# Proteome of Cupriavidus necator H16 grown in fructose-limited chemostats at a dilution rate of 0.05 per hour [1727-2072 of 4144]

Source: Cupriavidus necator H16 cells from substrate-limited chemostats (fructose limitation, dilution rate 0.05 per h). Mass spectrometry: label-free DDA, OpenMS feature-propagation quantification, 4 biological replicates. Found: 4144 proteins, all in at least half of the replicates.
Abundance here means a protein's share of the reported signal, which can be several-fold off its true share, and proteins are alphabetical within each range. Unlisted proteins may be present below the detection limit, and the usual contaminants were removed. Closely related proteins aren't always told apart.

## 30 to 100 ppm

| Gene | Protein |
| --- | --- |
| abmC | Enoyl-CoA hydratase family protein |
| abmG | 2-Aminobenzoate-CoA ligase |
| acdS | 1-aminocyclopropane-1-carboxylate deaminase |
| acrA3 | Cation/multidrug efflux system, mebrane-fusion component |
| acrA8 | Cation/multidrug efflux system, mebrane-fusion component |
| acrB7b | Efflux pump membrane transporter |
| amn | AMP nucleosidase |
| anmK | Anhydro-N-acetylmuramic acid kinase |
| ansB | Isoaspartyl peptidase |
| apt | Adenine phosphoribosyltransferase |
| argAB | Amino-acid acetyltransferase |
| aroL | Shikimate kinase |
| arp4 | Ankyrin repeat domain-containing protein |
| bamB | Outer membrane protein assembly factor BamB |
| bamE | Outer membrane protein assembly factor BamE |
| birA | biotin--[biotin carboxyl-carrier protein] ligase |
| catB4 | Muconate cyclo-isomerase |
| catD2 | 3-Oxoadipate enol-lactone hydrolase |
| cbbYP | Protein CbbY, plasmid |
| cca | Multifunctional CCA protein |
| ccoO | Cbb3-type cytochrome oxidase, monoheme subunit II |
| cdo | Cysteine dioxygenase |
| cG | ATP-dependent DNA helicase RecG |
| cheA1 | Chemotaxis protein CheA |
| cheA2Y2 | Chemotaxis protein CheA |
| cheY3 | Response regulator |
| cheZ1 | Protein phosphatase CheZ |
| citE1 | Citrate lyase beta subunit |
| cobU | Adenosylcobinamide kinase |
| copR | Response regulator |
| copZ | Copper chaperone |
| coxF2 | Xanthine and CO dehydrogenase, maturation factor |
| cycS1 | histidine kinase |
| cysK2 | Cysteine synthase |
| czcA2 | Cobalt-zinc-cadmium resistance membrane-fusion protein |
| dctA | C4-dicarboxylate transport protein |
| dinJ | DNA-damage-inducible protein |
| egtB | Ergothioneine biosynthesis protein EgtB |
| emrA | HlyD family efflux transporter periplasmic adaptor subunit |
| erpA | Putative iron-sulfur cluster insertion protein ErpA |
| fabB | 3-Oxoacyl-[acyl-carrier-protein] synthase |
| fbp3 | Fructose-1,6-bisphosphatase class 1 3 |
| fhuE | Outer membrane receptor, TonB dependent |
| fliM | Flagellar motor switch protein FliM |
| gatC | Aspartyl/glutamyl-tRNA(Asn/Gln) amidotransferase subunit C |
| gcvT3 | FAD-dependent oxidoreductase |
| gdpD | glycerophosphodiester phosphodiesterase |
| ggt2c | Gamma-glutamyltransferase 2 |
| gltP3 | Proton/sodium-dicarboxylate symporter |
| gmhA | Putative sedoheptulose 7-phosphate isomerase |
| gmhA2 | Phosphoheptose isomerase |
| gtdA | Gentisate 1,2-dioxygenase |
| H16_A0109 | Dienelactone hydrolase or related enzyme |
| H16_A0139 | Ferritin-like domain-containing protein |
| H16_A0146 | DUF3108 domain-containing protein |
| H16_A0157 | DUF883 domain-containing protein |
| H16_A0203 | histidine kinase |
| H16_A0254 | Universal stress protein |
| H16_A0274 | Glyoxalase |
| H16_A0291 | Coenzyme F390 synthetase |
| H16_A0481 | OsmC family protein |
| H16_A0502 | Putative Fis-like DNA-binding protein |
| H16_A0505 | Uncharacterized protein |
| H16_A0536 | Response regulator |
| H16_A0630 | Transcriptional regulator, LysR-family |
| H16_A0679 | 2-hydroxyacid dehydrogenase |
| H16_A0842 | Transcriptional regulator, TetR/AcrR-family |
| H16_A0848 | Phosphotransferase family protein |
| H16_A0855 | TetR/AcrR family transcriptional regulator |
| H16_A0889 | LysR family transcriptional regulator |
| H16_A0898 | CoA pyrophosphatase |
| H16_A0965 | DUF2252 domain-containing protein |
| H16_A0988 | Uncharacterized protein |
| H16_A0992 | Uncharacterized protein |
| H16_A0996 | FAD-binding oxidoreductase |
| H16_A1018 | LysR family transcriptional regulator |
| H16_A1025 | Cytokinin riboside 5'-monophosphate phosphoribohydrolase |
| H16_A1032 | DUF3106 domain-containing protein |
| H16_A1069 | Acyl dehydratase |
| H16_A1106 | UPF0246 protein H16_A1106 |
| H16_A1107 | Zinc-carboxypeptidase |
| H16_A1149 | TetR/AcrR family transcriptional regulator |
| H16_A1181 | Alpha-E domain-containing protein |
| H16_A1203 | Methyltransferase domain-containing protein |
| H16_A1249 | Uncharacterized protein |
| H16_A1253 | SulP family inorganic anion transporter |
| H16_A1263 | Probable taurine catabolism dioxygenase |
| H16_A1273 | DUF2950 domain-containing protein |
| H16_A1330 | PAS and helix-turn-helix domain-containing protein |
| H16_A1384 | Acyl-CoA thioesterase |
| H16_A1386 | D-Alanyl-D-alanine carboxypeptidase |
| H16_A1390 | (Fe-S)-binding protein |
| H16_A1418 | ABC transporter ATP-binding protein |
| H16_A1431 | DUF465 domain-containing protein |
| H16_A1435 | Purine nucleoside phosphorylase |
| H16_A1448 | DUF2789 domain-containing protein |
| H16_A1469 | Amidase |
| H16_A1471 | Glutathione import ATP-binding protein GsiA |
| H16_A1501 | ABC transporter ATP-binding protein |
| H16_A1584 | Alkylhydroperoxidase |
| H16_A1608 | VWFA domain-containing protein |
| H16_A1618 | PA2169 family four-helix-bundle protein |
| H16_A1683 | Predicted acetyltransferase |
| H16_A1690 | LysR family transcriptional regulator |
| H16_A1692 | SRPBCC family protein |
| H16_A1699 | Enoyl-CoA hydratase/carnithine racemase |
| H16_A1731 | Copper resistance protein CopC |
| H16_A1800 | Carboxymuconolactone decarboxylase family protein |
| H16_A1882 | Amidase |
| H16_A1885 | Crotonase/enoyl-CoA hydratase family protein |
| H16_A1920 | Proline-rich protein |
| H16_A1938 | TRAP transporter substrate-binding protein |
| H16_A2040 | RNA methyltransferase |
| H16_A2123 | Glyoxalase/bleomycin resistance/dioxygenase family protein |
| H16_A2152 | SDR family oxidoreductase |
| H16_A2170 | ABC transporter ATP-binding protein/permease |
| H16_A2174 | YciI family protein |
| H16_A2229 | Gamma-glutamylcyclotransferase |
| H16_A2334 | DUF4124 domain-containing protein |
| H16_A2387 | LysR family transcriptional regulator |
| H16_A2484 | Helix-turn-helix domain-containing protein |
| H16_A2506 | DUF4743 domain-containing protein |
| H16_A2520 | Uncharacterized protein |
| H16_A2590 | Hypothetical membrane associated protein |
| H16_A2597 | Probable extra-cytoplasmic solute receptor |
| H16_A2649 | Universal stress protein |
| H16_A2714 | Pirin family protein |
| H16_A2770 | CoA transferase |
| H16_A2785 | RNA-binding S4 domain-containing protein |
| H16_A2798 | ATP-binding protein |
| H16_A2809 | Alpha/beta fold hydrolase |
| H16_A2822 | DUF3318 domain-containing protein |
| H16_A2823 | Predicted signal transduction protein containingPAS, GGDEF and EAL domains |
| H16_A2864 | DUF5594 domain-containing protein |
| H16_A2901 | Glycosyltransferase |
| H16_A2910 | bis(5'-nucleosyl)-tetraphosphatase (symmetrical) |
| H16_A2924 | Uncharacterized protein conserved in bacteria |
| H16_A2957 | DUF3460 family protein |
| H16_A3001 | Transcriptional regulator, LysR-family |
| H16_A3073 | Hydantoin racemase |
| H16_A3100 | Predicted enzyme related to lactoylglutathione lyase |
| H16_A3166 | Esterase |
| H16_A3214 | PAAR domain-containing protein |
| H16_A3294 | ABC transporter ATP-binding protein |
| H16_A3295 | ABC transporter ATP-binding protein |
| H16_A3310 | ABC-type transporter, periplasmic component: PAAT family |
| H16_A3341 | LIPOPROTEIN |
| H16_A3358 | Carbohydrate-binding family V/XII |
| H16_A3376 | LysR family transcriptional regulator |
| H16_A3383 | DUF2846 domain-containing protein |
| H16_A3385 | ABC transporter substrate-binding protein |
| H16_A3389 | Response regulator containing a LytTR DNA-binding domain |
| H16_A3400 | GTP cyclohydrolase 1 type 2 homolog |
| H16_A3401 | Do family serine endopeptidase |
| H16_A3428 | Probable extra-cytoplasmic solute receptor |
| H16_A3441 | Penicillin-binding protein 1A |
| H16_A3486 | FAD-binding oxidoreductase |
| H16_A3487 | Putative short chain dehydrogenase |
| H16_A3518 | DUF1488 domain-containing protein |
| H16_A3549 | GNAT family acetyltransferase |
| H16_A3564 | Thiol-disulfide isomerase and thioredoxins |
| H16_A3614 | Cytochrome c5 family protein |
| H16_A3635 | Succinyl-CoA synthetase, alpha subunit-related enzymes |
| H16_A3703 | Thioredoxin |
| H16_A3710 | Response regulator transcription factor |
| H16_A3725 | histidine kinase |
| H16_B0050 | Phosphoribosyltransferase |
| H16_B0060 | Conserved hypothetical membrane protein |
| H16_B0089 | CoA transferase |
| H16_B0147 | Uncharacterized protein H16_B0147 |
| H16_B0177 | Dodecin domain-containing protein |
| H16_B0202 | Probable extra-cytoplasmic solute receptor |
| H16_B0233 | Methyl-accepting chemotaxis protein |
| H16_B0315 | Arylsulfatase |
| H16_B0324 | Fumarylacetoacetate hydrolase |
| H16_B0329 | LysR family transcriptional regulator |
| H16_B0336 | LysR family transcriptional regulator |
| H16_B0362 | Transcriptional regulator, IclR-family |
| H16_B0470 | Uncharacterized protein |
| H16_B0513 | Probable extra-cytoplasmic solute receptor |
| H16_B0525 | DUF1254 domain-containing protein |
| H16_B0531 | N-Acyl-D-amino-acid deacylase |
| H16_B0601 | Cyclohexanol dehydrogenase |
| H16_B0623 | Amidase related to nicotinamidase |
| H16_B0632 | 3,4-dihydroxy-2-butanone 4-phosphate synthase |
| H16_B0665 | Acyl-CoA dehydrogenase |
| H16_B0676 | Acyl-CoA dehydrogenase |
| H16_B0721 | Acyl-CoA dehydrogenase |
| H16_B0747 | IclR family transcriptional regulator |
| H16_B0781 | Transcriptional regulator |
| H16_B0826 | Glutamine cyclotransferase |
| H16_B0937 | AraC family transcriptional regulator |
| H16_B0951 | Hemin receptor |
| H16_B0962 | Helix-turn-helix transcriptional regulator |
| H16_B1038 | Aerotaxis sensor receptor (Chemotaxis transducer) transmembrane protein |
| H16_B1090 | Patatin-like phospholipase |
| H16_B1111 | Transcriptional regulator |
| H16_B1117 | Phospholipid-binding protein |
| H16_B1151 | DUF1508 domain-containing protein |
| H16_B1156 | Uncharacterized protein |
| H16_B1238 | Acid phosphatase |
| H16_B1277 | Hypothetical membrane associated protein |
| H16_B1299 | Lrp/AsnC family transcriptional regulator |
| H16_B1533 | Taurine catabolism dioxygenase |
| H16_B1534 | Aldehyde dehydrogenase (NAD+) |
| H16_B1613 | MoxR family ATPase |
| H16_B1636 | DUF3108 domain-containing protein |
| H16_B1641 | Formyl transferase |
| H16_B1643 | 4-deoxy-4-formamido-L-arabinose-phosphoundecaprenol deformylase |
| H16_B1662 | Acyl-coenzyme A synthetase/AMP-(Fatty) acid ligase |
| H16_B1705 | LysR family transcriptional regulator |
| H16_B1743 | Cytochrome P450 |
| H16_B1767 | Putative oxidoreductase |
| H16_B1793 | Probable extra-cytoplasmic solute receptor |
| H16_B1836 | Putative dioxygenase, 2OG-Fe(II) oxygenase superfamily |
| H16_B1936 | LysR family transcriptional regulator |
| H16_B1949 | Phosphonate utilization associated transcriptional regulator |
| H16_B1974 | Oxidoreductase short-chain dehydrogenase/reductase family |
| H16_B2042 | Uncharacterized protein |
| H16_B2106 | Uncharacterized protein |
| H16_B2114 | CoA transferase |
| H16_B2119 | ABC transporter ATP-binding protein |
| H16_B2197 | Response regulator transcription factor |
| H16_B2201 | Sugar ABC transporter |
| H16_B2202 | Penicillin-binding protein activator LpoB |
| H16_B2203 | Tetratricopeptide repeat protein |
| H16_B2249 | MoaD/ThiS family protein |
| H16_B2274 | Probable extra-cytoplasmic solute receptor |
| H16_B2301 | Lipoprotein |
| H16_B2308 | Probable extra-cytoplasmic solute receptor |
| H16_B2345 | PRC-barrel domain containing protein |
| H16_B2390 | Hypothetical membrane associated protein |
| H16_B2419 | Type VI secretion system protein |
| H16_B2426 | Toxin-antitoxin system YwqK family antitoxin |
| H16_B2479 | FadR family transcriptional regulator |
| H16_B2483 | Chitooligosaccharide deacetylase |
| H16_B2491 | DUF427 domain-containing protein |
| H16_B2509 | Dehydrogenase (Flavoprotein) |
| H16_B2563 | Response regulator transcription factor |
| helZ1 | Helicase |
| hemN | Oxygen-independent coproporphyrinogen III oxidase |
| hemXD | Fused uroporphyrinogen-III synthase HemD/membrane protein HemX |
| hflX | GTPase HflX |
| hisE | Phosphoribosyl-ATP pyrophosphatase |
| hmgA | Homogentisate 1,2-dioxygenase |
| hmp2 | nitric oxide dioxygenase |
| holA | DNA polymerase III subunit delta |
| holB | DNA polymerase III delta prime subunit |
| hoxZ | Probable Ni/Fe-hydrogenase B-type cytochrome subunit |
| hslJ | DUF4377 domain-containing protein |
| hutU1 | Urocanate hydratase |
| iorB1 | Isoquinoline 1-oxidoreductase,molybdopterin-binding subunit B |
| iscR | Fe-S cluster assembly transcriptional regulator IscR |
| kbl | 2-amino-3-ketobutyrate coenzyme A ligase |
| ldh | L-lactate dehydrogenase |
| lepB | Signal peptidase I |
| leuC | 3-isopropylmalate dehydratase large subunit |
| ligA | DNA ligase |
| ligD | DNA ligase (ATP) |
| lolD | Lipoprotein-releasing system ATP-binding protein LolD |
| mcp | Methyl-accepting chemotaxis protein |
| metXS | Homoserine O-succinyltransferase |
| mfd | Transcription-repair-coupling factor |
| mliC | Membrane-bound lysozyme inhibitor of C-type lysozyme |
| mmsB | 3-hydroxyisobutyrate dehydrogenase |
| mobB2 | Molybdopterin-guanine dinucleotide biosynthesis protein |
| moeA2 | Molybdopterin molybdenumtransferase |
| mrp | Iron-sulfur cluster carrier protein |
| mscS1 | Mechanosensitive ion channel family protein |
| mutS | DNA mismatch repair protein MutS |
| mvpA | Ribonuclease VapC |
| nadE | Glutamine-dependent NAD(+) synthetase |
| nagC | Porin |
| nagM5 | Putative NagM-like protein |
| nirS | Nitrite reductase |
| nosC | Putative cytochrome c-type protein |
| nudB | Dihydroneopterin triphosphate diphosphatase |
| nudJ | Phosphatase NudJ |
| orn | Oligoribonuclease |
| paaI1 | Hydroxyphenylacetyl-CoA thioesterase PaaI |
| parA | ParA family protein |
| pcaQ | LysR family transcriptional regulator |
| pepE1 | Dipeptidase PepE |
| phcA | LysR family transcriptional regulator |
| phcR | histidine kinase |
| PHG110 | S8 family peptidase |
| PHG126 | Probable ferrisiderophore receptor protein, TonB dependent |
| PHG147 | DUF3644 domain-containing protein |
| PHG148 | Abortive infection protein-like C-terminal domain-containing protein |
| PHG234 | DUF2249 domain-containing protein |
| PHG299 | DUF932 domain-containing protein |
| phnA | Phosphonoacetate hydrolase |
| phnP | MBL fold metallo-hydrolase |
| phnY | Glyceraldehyde-3 dehydrogenase |
| phoB | Phosphate regulon transcriptional regulatory protein PhoB |
| phy | 2-oxoglutarate-dependent dioxygenase |
| pilL | Putative PilL-like protein |
| pilN | Putative component of type II secretion apparatus |
| pilY2 | Pilus assembly protein PilY |
| polB | DNA polymerase |
| ppx | Exopolyphosphatase |
| prfC | Peptide chain release factor 3 |
| prtR | Anti-sigma factor |
| pth | Peptidyl-tRNA hydrolase |
| queA | S-adenosylmethionine:tRNA ribosyltransferase-isomerase |
| rfaF3 | lipopolysaccharide heptosyltransferase II |
| rhlE1 | ATP-dependent RNA helicase RhlE |
| rhlE3 | ATP-dependent RNA helicase |
| rlmE | Ribosomal RNA large subunit methyltransferase E |
| rlmH | Ribosomal RNA large subunit methyltransferase H |
| rlmN | Dual-specificity RNA methyltransferase RlmN |
| rluA1 | Pseudouridine synthase |
| rluA2 | Pseudouridine synthase |
| rnhA | Ribonuclease H |
| rpoE1 | RNA polymerase sigma factor |
| rpoE2 | DNA-directed RNA polymerase sigma subunit (RpoE,sigma24) |
| rpsL | Small ribosomal subunit protein uS12 |
| rpsT | Small ribosomal subunit protein bS20 |
| rsmG | Ribosomal RNA small subunit methyltransferase G |
| rsuA2 | Pseudouridine synthase |
| sbcC | DNA repair exonuclease, SbcC |
| sdaA | L-serine dehydratase |
| selU | tRNA 2-selenouridine synthase |
| slmA | Nucleoid occlusion factor SlmA |
| sun2 | 16S rRNA (Cytosine(967)-C(5))-methyltransferase RsmB |
| tag | DNA-3-methyladenine glycosylase I |
| tdcF | Putative translation initiation inhibitor,yjgFfamily |
| tgt | Queuine tRNA-ribosyltransferase |
| tolR | Biopolymer transport protein |
| torD | Formate dehydrogenase-specific chaperone |
| trbG | Putative cannel-forming protein |
| trbN | Lytic transglycosylase |
| trmD | tRNA (guanine-N(1)-)-methyltransferase |
| tssF | Type VI secretion system baseplate subunit TssF |
| ttg2 | ABC transporter substrate-binding protein |
| ubiV | Ubiquinone biosynthesis protein UbiV |
| uraD | 2-oxo-4-hydroxy-4-carboxy-5-ureidoimidazoline decarboxylase |
| uraH | 5-hydroxyisourate hydrolase |
| ureB | Urease subunit beta |
| ureE | Urease accessory protein UreE |
| uup | ATP-binding protein Uup |
| uvrB | UvrABC system protein B |
| uvrC | UvrABC system protein C |
| uvrD1 | DNA 3'-5' helicase |
| wza | Exopolysaccharide export protein |
| xsc | Sulfoacetaldehyde acetyltransferase |